Equus caballus Eukaryotic translation elongation factor 1 beta 2 (EEF1B2) [F6X756]

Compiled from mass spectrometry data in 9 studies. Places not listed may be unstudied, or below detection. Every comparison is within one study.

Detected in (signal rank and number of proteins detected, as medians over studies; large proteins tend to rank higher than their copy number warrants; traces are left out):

- endometrium — #120 of 2000 (1 study)
- myofibroblasts — #200 of 3200 (1 study)
- yolk sac fluid — #130 of 660 (1 study)
- common digital extensor tendon — #490 of 3800 (1 study)
- superficial digital flexor tendon — #540 of 4600 (1 study)
- deep digital flexor tendon — #540 of 3900 (1 study)
- dental pulp — #260 of 880 (1 study)
- articular cartilage — #530 of 3000 (1 study)
- right ventricle — #950 of 4600 (1 study)
- right atrium — #920 of 3900 (2 studies, 880 to 960)
- left ventricle — #960 of 3600 (2 studies, 850 to 1100)
- left atrium — #920 of 3100 (3 studies, 810 to 940)